**SFPQ – RRM domain-containing protein in Felis catus**

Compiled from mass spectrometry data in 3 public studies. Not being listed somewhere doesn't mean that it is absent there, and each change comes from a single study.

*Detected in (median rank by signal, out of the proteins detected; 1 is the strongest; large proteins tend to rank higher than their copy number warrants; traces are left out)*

  renal medulla: #350 of 2400 (1 study)
  renal cortex: #450 of 2600 (1 study)
  brain: #360 of 1300 (1 study)
  oocytes: #640 of 3200 (1 study)